**Serping1 (Plasma protease C1 inhibitor), Rattus norvegicus**

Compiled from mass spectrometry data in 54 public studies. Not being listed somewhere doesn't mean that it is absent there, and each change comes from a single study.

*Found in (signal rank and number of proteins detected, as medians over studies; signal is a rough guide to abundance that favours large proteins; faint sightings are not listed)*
blood plasma | #57 of 230 (3 studies, 55 to 77)
cerebrospinal fluid | #200 of 730 (2 studies, 43 to 350)
right atrium | #610 of 5700 (1 study)
left atrium | #650 of 5600 (1 study)
skin | #290 of 780 (1 study)
cochlea | #490 of 2000 (1 study)
left ventricle | #880 of 5400 (1 study)
bronchoalveolar lavage fluid | #260 of 470 (1 study)
right ventricle | #930 of 5300 (1 study)
lung | #920 of 5100 (3 studies, 850 to 1200)
intestinal fluid | #290 of 480 (1 study)
heart | #1200 of 4200 (9 studies, middle half 760 to 1600)
neurointermediate lobe of pituitary | #1700 of 7400 (2 studies, 1700 to 1800)
heart primordium | #1800 of 7200 (1 study)
biotube graft | #850 of 1600 (1 study)
bone marrow mesenchymal stromal cells | #1800 of 7300 (1 study)
heart left ventricle | #1300 of 3300 (4 studies, 1000 to 1800)
blood | #850 of 1400 (1 study)
cardiomyocyte-neuron co-culture | #1200 of 2500 (1 study)
liver | #1500 of 3400 (11 studies, middle half 1300 to 1700)
kidney | #1600 of 4000 (6 studies, 1200 to 2200)
submandibular gland | #1800 of 4700 (1 study)
urine | #1200 of 1900 (1 study)
skeletal muscle | #1400 of 2600 (2 studies, 990 to 1900)
kidney tubules | #2200 of 5900 (1 study)
testis | #1600 of 3000 (4 studies, 1000 to 3500)
spleen | #1600 of 2600 (1 study)
brain | #2100 of 3900 (1 study)
trigeminal ganglion | #2500 of 4800 (1 study)
primitive heart tube | #3300 of 7100 (1 study)
spinal cord | #3500 of 7100 (1 study)
glomerulus | #3200 of 6200 (1 study)

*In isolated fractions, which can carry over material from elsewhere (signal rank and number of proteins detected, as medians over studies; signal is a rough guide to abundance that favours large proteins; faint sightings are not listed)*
blood plasma, depleted of abundant proteins | #54 of 2800 (2 studies, 50 to 58)
neonatal ventricular myocytes, culture medium | #100 of 620 (1 study)
primary hepatocytes, culture medium | #150 of 720 (1 study)
cultured neuronal cells, culture medium | #700 of 2900 (1 study)

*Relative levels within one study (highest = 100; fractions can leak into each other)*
heart 100, lung 70, testis 56, skeletal muscle 42, down to brain 6
lung 100, kidney 43, skeletal muscle 33, testis 15

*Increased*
0.5 mg/m3 NM-403 MWCNT inhalation vs unexposed, 3 days after exposure — bronchoalveolar lavage fluid of adult female Sprague Dawley rats — 4.4x (n=3)
4 h after 13.5 min ischemia-reperfusion vs early time point, without preconditioning — left ventricular myocardium of adult male Sprague-Dawley rats — 2.4x (n=8)
NHE6 knockout vs wild type — hippocampus of young (1.5-month-old) male rats — 1.9x (n=7)
NHE6 knockout vs wild type — hippocampus of 8.5-month-old male rats — 2.5x (n=7)
ZSF1 obese HFpEF vs WKY control — liver of rats — 1.5x (n=5)
3 h after oleic acid vs before treatment — lung tissue of rats — 4x (n=3)
6 h after oleic acid vs before treatment — lung tissue of rats — 3.5x (n=3)
24 h after oleic acid vs before treatment — lung tissue of rats — 1.5x (n=3)

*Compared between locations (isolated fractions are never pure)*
defect callus with scaffold vs contralateral bone, non-diabetic rats, 21 days — femoral bone tissue of rats — 1.6x higher (n=4)
defect callus with scaffold vs contralateral bone, diabetic rats, 21 days — femoral bone tissue of rats — 1.5x higher (n=4)
tubules vs glomeruli, after ex vivo perifusion — Rattus norvegicus — 2.7x higher (n=3)
liver vs brain — Rattus norvegicus — 4.9x higher (n=8, technical repeats)
lung vs kidney — Rattus norvegicus — 2.1x higher (n=4)
right atrium vs right ventricle — heart tissue of rats — 1.6x higher (n=3)
testis vs kidney — Rattus norvegicus — 2.8x lower (n=4)